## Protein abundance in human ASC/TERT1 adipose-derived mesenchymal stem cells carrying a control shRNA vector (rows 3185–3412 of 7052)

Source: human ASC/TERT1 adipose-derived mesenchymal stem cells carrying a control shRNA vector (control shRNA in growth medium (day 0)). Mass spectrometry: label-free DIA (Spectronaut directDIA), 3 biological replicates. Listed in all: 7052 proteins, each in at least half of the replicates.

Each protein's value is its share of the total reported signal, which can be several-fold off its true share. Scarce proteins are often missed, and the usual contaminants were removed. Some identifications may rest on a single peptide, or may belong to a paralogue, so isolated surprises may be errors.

rank	gene	protein id	description	abundance (ppm)	seen in
3185	CIC	Q96RK0	Protein capicua homolog	20	3/3
3186	NDUFC2	O95298	NADH dehydrogenase [ubiquinone] 1 subunit C2	20	3/3
3187	MRPL2	Q5T653	Large ribosomal subunit protein uL2m	20	3/3
3188	ACADS	P16219	Short-chain specific acyl-CoA dehydrogenase, mitochondrial	20	3/3
3189	PSMB5	P28074	Proteasome subunit beta type-5	20	3/3
3190	TCEAL4	Q96EI5	Transcription elongation factor A protein-like 4	20	3/3
3191	PAK4	O96013	Serine/threonine-protein kinase PAK 4	20	3/3
3192	TIA1	P31483	Cytotoxic granule associated RNA binding protein TIA1	20	3/3
3193	CDK4	P11802	Cyclin-dependent kinase 4	20	3/3
3194	C19orf53	Q9UNZ5	Leydig cell tumor 10 kDa protein homolog	20	3/3
3195	ABCA13	Q86UQ4	ATP-binding cassette sub-family A member 13	20	2/3
3196	FNDC11	Q9BVV2	Fibronectin type III domain-containing protein 11	20	3/3
3197	HMGCS1	Q01581	Hydroxymethylglutaryl-CoA synthase, cytoplasmic	20	3/3
3198	ZNF30	P17039	Zinc finger protein 30	19	3/3
3199	KTI12	Q96EK9	Protein KTI12 homolog	19	3/3
3200	ARPIN	Q7Z6K5	Arpin	19	3/3
3201	NCOR2	Q9Y618	Nuclear receptor corepressor 2	19	3/3
3202	COG5	Q9UP83	Conserved oligomeric Golgi complex subunit 5	19	3/3
3203	GSPT2	Q8IYD1	Eukaryotic peptide chain release factor GTP-binding subunit ERF3B	19	3/3
3204	UNC119B	A6NIH7	Protein unc-119 homolog B	19	3/3
3205	HOMER3	Q9NSC5	Homer protein homolog 3	19	3/3
3206	MAGT1	Q9H0U3	Dolichyl-diphosphooligosaccharide--protein glycosyltransferase subunit MAGT1	19	3/3
3207	DENND10	Q8TCE6	DENN domain-containing protein 10	19	3/3
3208	MINK1	Q8N4C8	Misshapen-like kinase 1	19	3/3
3209	POR	P16435	NADPH--cytochrome P450 reductase	19	3/3
3210	PARN	O95453	Poly(A)-specific ribonuclease PARN	19	3/3
3211	MMAB	Q96EY8	Corrinoid adenosyltransferase MMAB	19	3/3
3212	NDUFS4	O43181	NADH dehydrogenase [ubiquinone] iron-sulfur protein 4, mitochondrial	19	3/3
3213	TMEM245	Q9H330	Transmembrane protein 245	19	3/3
3214	SNF8	Q96H20	Vacuolar-sorting protein SNF8	19	3/3
3215	TXN2	Q99757	Thioredoxin, mitochondrial	19	3/3
3216	GRN	P28799	Progranulin	19	3/3
3217	SEL1L	Q9UBV2	Protein sel-1 homolog 1	19	3/3
3218	BCAM	P50895	Basal cell adhesion molecule	19	3/3
3219	CRIP2	P52943	Cysteine-rich protein 2	19	3/3
3220	MYEF2	Q9P2K5	Myelin expression factor 2	19	3/3
3221	CELF1	Q92879	CUGBP Elav-like family member 1	19	3/3
3222	SPR	P35270	Sepiapterin reductase	19	3/3
3223	REPS1	Q96D71	RalBP1-associated Eps domain-containing protein 1	19	3/3
3224	PDHX	O00330	Pyruvate dehydrogenase protein X component, mitochondrial	19	3/3
3225	HSPA1L	P34931	Heat shock 70 kDa protein 1-like	19	3/3
3226	RPTOR	Q8N122	Regulatory-associated protein of mTOR	19	3/3
3227	MICOS13	Q5XKP0	MICOS complex subunit MIC13	19	3/3
3228	C11orf54	Q9H0W9	Ester hydrolase C11orf54	19	3/3
3229	PPM1F	P49593	Protein phosphatase 1F	19	3/3
3230	DHRS1	Q96LJ7	Dehydrogenase/reductase SDR family member 1	19	3/3
3231	TMEM115	Q12893	Transmembrane protein 115	19	3/3
3232	TPRG1L	Q5T0D9	Tumor protein p63-regulated gene 1-like protein	19	3/3
3233	RAB8B	Q92930	Ras-related protein Rab-8B	19	3/3
3234	SYNJ2	O15056	Synaptojanin-2	19	3/3
3235	YIF1A	O95070	Protein YIF1A	19	3/3
3236	MRPL19	P49406	Large ribosomal subunit protein bL19m	19	3/3
3237	TCP11L1	Q9NUJ3	T-complex protein 11-like protein 1	19	3/3
3238	RFC5	P40937	Replication factor C subunit 5	19	3/3
3239	PTPN9	P43378	Tyrosine-protein phosphatase non-receptor type 9	19	3/3
3240	COMMD10	Q9Y6G5	COMM domain-containing protein 10	19	3/3
3241	STON1	Q9Y6Q2	Stonin-1	19	3/3
3242	CHD6	Q8TD26	Chromodomain-helicase-DNA-binding protein 6	19	3/3
3243	MIPEP	Q99797	Mitochondrial intermediate peptidase	19	3/3
3244	NFIC	P08651	Nuclear factor 1 C-type	19	3/3
3245	CTR9	Q6PD62	RNA polymerase-associated protein CTR9 homolog	19	3/3
3246	ATP5PF	P18859	ATP synthase peripheral stalk subunit F6, mitochondrial	19	3/3
3247	RNF214	Q8ND24	RING finger protein 214	19	3/3
3248	RPL22L1	Q6P5R6	Ribosomal protein eL22-like	19	3/3
3249	SHPK	Q9UHJ6	Sedoheptulokinase	19	3/3
3250	OTUD6B	Q8N6M0	Deubiquitinase OTUD6B	19	3/3
3251	ATXN2	Q99700	Ataxin-2	19	3/3
3252	CARNMT1	Q8N4J0	Carnosine N-methyltransferase	19	3/3
3253	NFKBIB	Q15653	NF-kappa-B inhibitor beta	19	3/3
3254	CDKN2AIP	Q9NXV6	CDKN2A-interacting protein	19	3/3
3255	STRN	O43815	Striatin	19	3/3
3256	ABHD16A	O95870	Phosphatidylserine lipase ABHD16A	19	3/3
3257	SSH3	Q8TE77	Protein phosphatase Slingshot homolog 3	19	3/3
3258	ARLN	Q8WVX3	Sarcoplasmic/endoplasmic reticulum calcium ATPase regulator ARLN	19	3/3
3259	GPKOW	Q92917	G-patch domain and KOW motifs-containing protein	19	3/3
3260	SUPT5H	O00267	Transcription elongation factor SPT5	19	3/3
3261	RBM26	Q5T8P6	RNA-binding protein 26	19	3/3
3262	FNBP1L	Q5T0N5	Formin-binding protein 1-like	19	3/3
3263	RPP30	P78346	Ribonuclease P protein subunit p30	19	3/3
3264	GATAD2B	Q8WXI9	Transcriptional repressor p66-beta	19	3/3
3265	STX10	O60499	Syntaxin-10	19	3/3
3266	CPSF2	Q9P2I0	Cleavage and polyadenylation specificity factor subunit 2	19	3/3
3267	APP	P05067	Amyloid-beta precursor protein	19	3/3
3268	ENSA	O43768	Alpha-endosulfine	19	3/3
3269	BAZ1B	Q9UIG0	Tyrosine-protein kinase BAZ1B	19	3/3
3270	PAWR	Q96IZ0	PRKC apoptosis WT1 regulator protein	19	3/3
3271	SLC17A5	Q9NRA2	Sialin	19	3/3
3272	VPS33A	Q96AX1	Vacuolar protein sorting-associated protein 33A	19	3/3
3273	ZFR	Q96KR1	Zinc finger RNA-binding protein	19	3/3
3274	APEX2	Q9UBZ4	DNA-(apurinic or apyrimidinic site) endonuclease 2	19	2/3
3275	TRIM4	Q9C037	E3 ubiquitin-protein ligase TRIM4	19	3/3
3276	ATP5MK	Q96IX5	ATP synthase F(0) complex subunit k, mitochondrial	19	3/3
3277	RANBP9	Q96S59	Ran-binding protein 9	19	3/3
3278	RAB27A	P51159	Ras-related protein Rab-27A	19	3/3
3279	EBP	Q15125	3-beta-hydroxysteroid-Delta(8),Delta(7)-isomerase	19	3/3
3280	PLEKHA5	Q9HAU0	Pleckstrin homology domain-containing family A member 5	19	3/3
3281	PTER	Q96BW5	N-acetyltaurine hydrolase	19	3/3
3282	ZCCHC8	Q6NZY4	Zinc finger CCHC domain-containing protein 8	19	3/3
3283	ZNF143	P52747	Zinc finger protein 143	19	3/3
3284	DAPK3	O43293	Death-associated protein kinase 3	19	3/3
3285	PGGT1B	P53609	Geranylgeranyl transferase type-1 subunit beta	19	3/3
3286	CASP3	P42574	Caspase-3	19	3/3
3287	ACAD11	Q709F0	Acyl-CoA dehydrogenase family member 11	19	3/3
3288	IRGQ	Q8WZA9	Immunity-related GTPase family Q protein	19	3/3
3289	IVD	P26440	Isovaleryl-CoA dehydrogenase, mitochondrial	19	3/3
3290	MRPL20	Q9BYC9	Large ribosomal subunit protein bL20m	19	3/3
3291	CLDN11	O75508	Claudin-11	19	3/3
3292	GAPDHS	O14556	Glyceraldehyde-3-phosphate dehydrogenase, testis-specific	19	3/3
3293	HAGH	Q16775	Hydroxyacylglutathione hydrolase, mitochondrial	19	3/3
3294	ALG2	Q9H553	Alpha-1,3/1,6-mannosyltransferase ALG2	18	3/3
3295	GSTT1	P30711	Glutathione S-transferase theta-1	18	3/3
3296	HS2ST1	Q7LGA3	Heparan sulfate 2-O-sulfotransferase 1	18	3/3
3297	BET1L	Q9NYM9	BET1-like protein	18	3/3
3298	CSPG4	Q6UVK1	Chondroitin sulfate proteoglycan 4	18	3/3
3299	MAP2	P11137	Microtubule-associated protein 2	18	3/3
3300	HIBCH	Q6NVY1	3-hydroxyisobutyryl-CoA hydrolase, mitochondrial	18	3/3
3301	GHITM	Q9H3K2	Growth hormone-inducible transmembrane protein	18	3/3
3302	DDX54	Q8TDD1	ATP-dependent RNA helicase DDX54	18	3/3
3303	COPS7B	Q9H9Q2	COP9 signalosome complex subunit 7b	18	3/3
3304	MPG	P29372	DNA-3-methyladenine glycosylase	18	3/3
3305	RBBP5	Q15291	Retinoblastoma-binding protein 5	18	3/3
3306	MAPK9	P45984	Mitogen-activated protein kinase 9	18	3/3
3307	SRP19	P09132	Signal recognition particle 19 kDa protein	18	3/3
3308	MYCBP2	O75592	E3 ubiquitin-protein ligase MYCBP2	18	3/3
3309	MRPL37	Q9BZE1	Large ribosomal subunit protein mL37	18	3/3
3310	RPE	Q96AT9	Ribulose-phosphate 3-epimerase	18	3/3
3311	TCAF2	A6NFQ2	TRPM8 channel-associated factor 2	18	3/3
3312	OGFR	Q9NZT2	Opioid growth factor receptor	18	3/3
3313	ITGB3	P05106	Integrin beta-3	18	3/3
3314	LRCH3	Q96II8	DISP complex protein LRCH3	18	3/3
3315	RRP15	Q9Y3B9	RRP15-like protein	18	3/3
3316	SCYL2	Q6P3W7	SCY1-like protein 2	18	3/3
3317	EIF2AK4	Q9P2K8	eIF-2-alpha kinase GCN2	18	3/3
3318	CHD1L	Q86WJ1	Chromodomain-helicase-DNA-binding protein 1-like	18	3/3
3319	SMARCA5	O60264	SWI/SNF-related matrix-associated actin-dependent regulator of chromatin subfamily A member 5	18	3/3
3320	SH3D19	Q5HYK7	SH3 domain-containing protein 19	18	3/3
3321	NFS1	Q9Y697	Cysteine desulfurase	18	3/3
3322	SMC2	O95347	Structural maintenance of chromosomes protein 2	18	3/3
3323	FAM20B	O75063	Glycosaminoglycan xylosylkinase	18	3/3
3324	MRPL21	Q7Z2W9	Large ribosomal subunit protein bL21m	18	3/3
3325	COL4A2	P08572	Collagen alpha-2(IV) chain	18	3/3
3326	CYBC1	Q9BQA9	Cytochrome b-245 chaperone 1	18	3/3
3327	GAK	O14976	Cyclin-G-associated kinase	18	3/3
3328	GCC2	Q8IWJ2	GRIP and coiled-coil domain-containing protein 2	18	3/3
3329	NUDT2	P50583	Bis(5'-nucleosyl)-tetraphosphatase [asymmetrical]	18	3/3
3330	DDB2	Q92466	DNA damage-binding protein 2	18	3/3
3331	GRWD1	Q9BQ67	Glutamate-rich WD repeat-containing protein 1	18	3/3
3332	DNTTIP2	Q5QJE6	Deoxynucleotidyltransferase terminal-interacting protein 2	18	3/3
3333	MRPS34	P82930	Small ribosomal subunit protein mS34	18	3/3
3334	MPHOSPH8	Q99549	M-phase phosphoprotein 8	18	3/3
3335	POLR1G	O15446	DNA-directed RNA polymerase I subunit RPA34	18	3/3
3336	PSMG3	Q9BT73	Proteasome assembly chaperone 3	18	3/3
3337	ARHGAP5	Q13017	Rho GTPase-activating protein 5	18	3/3
3338	GPM6B	Q13491	Neuronal membrane glycoprotein M6-b	18	3/3
3339	GRK2	P25098	Beta-adrenergic receptor kinase 1	18	3/3
3340	UFSP2	Q9NUQ7	Ufm1-specific protease 2	18	3/3
3341	FADS2	O95864	Acyl-CoA 6-desaturase	18	3/3
3342	CTNNBL1	Q8WYA6	Beta-catenin-like protein 1	18	3/3
3343	RABEPK	Q7Z6M1	Rab9 effector protein with kelch motifs	18	3/3
3344	NRP1	O14786	Neuropilin-1	18	3/3
3345	TRIP12	Q14669	E3 ubiquitin-protein ligase TRIP12	18	3/3
3346	MYD88	Q99836	Myeloid differentiation primary response protein MyD88	18	3/3
3347	IQCG	Q9H095	Dynein regulatory complex protein 9	18	3/3
3348	CTTNBP2NL	Q9P2B4	CTTNBP2 N-terminal-like protein	18	3/3
3349	NDUFB1	O75438	NADH dehydrogenase [ubiquinone] 1 beta subcomplex subunit 1	18	3/3
3350	ZNF428	Q96B54	Zinc finger protein 428	18	3/3
3351	RPL7L1	Q6DKI1	Ribosomal protein uL30-like	18	3/3
3352	NCBP3	Q53F19	Nuclear cap-binding protein subunit 3	18	3/3
3353	DNAJC9	Q8WXX5	DnaJ homolog subfamily C member 9	18	3/3
3354	FN3KRP	Q9HA64	Ketosamine-3-kinase	18	3/3
3355	ZC3H7B	Q9UGR2	Zinc finger CCCH domain-containing protein 7B	18	3/3
3356	LGSN	Q5TDP6	Lengsin	18	3/3
3357	MRPL23	Q16540	Large ribosomal subunit protein uL23m	18	3/3
3358	LANCL2	Q9NS86	LanC-like protein 2	18	3/3
3359	OVCA2	Q8WZ82	Esterase OVCA2	18	3/3
3360	AAAS	Q9NRG9	Aladin	18	3/3
3361	AMH	P03971	Muellerian-inhibiting factor	18	3/3
3362	MSH6	P52701	DNA mismatch repair protein Msh6	18	3/3
3363	TBC1D17	Q9HA65	TBC1 domain family member 17	18	3/3
3364	FADD	Q13158	FAS-associated death domain protein	18	3/3
3365	ZNF638	Q14966	Zinc finger protein 638	18	3/3
3366	NDUFA7	O95182	NADH dehydrogenase [ubiquinone] 1 alpha subcomplex subunit 7	18	3/3
3367	DDX50	Q9BQ39	ATP-dependent RNA helicase DDX50	18	3/3
3368	ANKRD13A	Q8IZ07	Ankyrin repeat domain-containing protein 13A	18	3/3
3369	ATP6V0A2	Q9Y487	V-type proton ATPase 116 kDa subunit a 2	18	3/3
3370	EIF1AD	Q8N9N8	Probable RNA-binding protein EIF1AD	18	3/3
3371	QSOX1	O00391	Sulfhydryl oxidase 1	18	3/3
3372	NDUFAF3	Q9BU61	NADH dehydrogenase [ubiquinone] 1 alpha subcomplex assembly factor 3	18	3/3
3373	BCCIP	Q9P287	BRCA2 and CDKN1A-interacting protein	18	3/3
3374	NMD3	Q96D46	60S ribosomal export protein NMD3	18	3/3
3375	DDX41	Q9UJV9	Probable ATP-dependent RNA helicase DDX41	18	3/3
3376	WRNIP1	Q96S55	ATPase WRNIP1	18	3/3
3377	RNF114	Q9Y508	E3 ubiquitin-protein ligase RNF114	18	3/3
3378	MRPS17	Q9Y2R5	Small ribosomal subunit protein uS17m	18	3/3
3379	SIN3A	Q96ST3	Paired amphipathic helix protein Sin3a	18	3/3
3380	SHMT1	P34896	Serine hydroxymethyltransferase, cytosolic	18	3/3
3381	CHCHD6	Q9BRQ6	MICOS complex subunit MIC25	18	3/3
3382	NXT2/NXT1	Q9NPJ8	NTF2-related export protein 2	17	3/3
3383	METTL9	Q9H1A3	Protein-L-histidine N-pros-methyltransferase	17	3/3
3384	DDX20	Q9UHI6	Probable ATP-dependent RNA helicase DDX20	17	3/3
3385	AGAP3	Q96P47	Arf-GAP with GTPase, ANK repeat and PH domain-containing protein 3	17	3/3
3386	CSNK2A2	P19784	Casein kinase II subunit alpha'	17	3/3
3387	SEPTIN10	Q9P0V9	Septin-10	17	3/3
3388	ATP6V1D	Q9Y5K8	V-type proton ATPase subunit D	17	3/3
3389	GREM1	O60565	Gremlin-1	17	3/3
3390	CCDC43	Q96MW1	Coiled-coil domain-containing protein 43	17	3/3
3391	EMG1	Q92979	Ribosomal RNA small subunit methyltransferase NEP1	17	3/3
3392	TCEAL3	Q969E4	Transcription elongation factor A protein-like 3	17	3/3
3393	SRXN1	Q9BYN0	Sulfiredoxin-1	17	3/3
3394	POTEF	A5A3E0	POTE ankyrin domain family member F	17	3/3
3395	SUGP2	Q8IX01	SURP and G-patch domain-containing protein 2	17	3/3
3396	NOSIP	Q9Y314	Nitric oxide synthase-interacting protein	17	3/3
3397	AASDHPPT	Q9NRN7	L-aminoadipate-semialdehyde dehydrogenase-phosphopantetheinyl transferase	17	3/3
3398	UTP18	Q9Y5J1	U3 small nucleolar RNA-associated protein 18 homolog	17	3/3
3399	ZW10	O43264	Centromere/kinetochore protein zw10 homolog	17	3/3
3400	LARP4B	Q92615	La-related protein 4B	17	3/3
3401	FSIP2	Q5CZC0	Fibrous sheath-interacting protein 2	17	2/3
3402	DES	P17661	Desmin	17	3/3
3403	SMG8	Q8ND04	Nonsense-mediated mRNA decay factor SMG8	17	3/3
3404	SUSD2	Q9UGT4	Sushi domain-containing protein 2	17	3/3
3405	UBQLN4	Q9NRR5	Ubiquilin-4	17	3/3
3406	MRPL10	Q7Z7H8	Large ribosomal subunit protein uL10m	17	3/3
3407	HDDC2	Q7Z4H3	5'-deoxynucleotidase HDDC2	17	3/3
3408	TMEM179B	Q7Z7N9	Transmembrane protein 179B	17	3/3
3409	MTR	Q99707	Methionine synthase	17	3/3
3410	MRPL28	Q13084	Large ribosomal subunit protein bL28m	17	3/3
3411	CASP4	P49662	Caspase-4	17	3/3
3412	STAM	Q92783	Signal transducing adapter molecule 1	17	3/3